== out BcDNA.LD28120 in Drosophila melanogaster [Q9V3F9] ==

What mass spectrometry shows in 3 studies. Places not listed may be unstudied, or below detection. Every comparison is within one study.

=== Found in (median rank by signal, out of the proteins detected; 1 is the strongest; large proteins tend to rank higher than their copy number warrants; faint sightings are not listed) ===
* prepupa [rank 3000 of 6900 (1 study)]

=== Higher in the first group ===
* Lsp2 knockdown vs control, in Drosophila melanogaster prepupae: 1.6× (n=6)
* Virilizer knockdown vs lacZ control knockdown, in Drosophila S2R+ cells: 2.1× (n=4)

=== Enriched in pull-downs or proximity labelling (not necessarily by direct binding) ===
* active TurboID-Rab2 Q65L vs inactive TurboID-Rab2 S20N, in streptavidin pull-downs of biotinylated proteins from flies with pan-neuronal expression of TurboID-Rab2: 2.9× (n=4)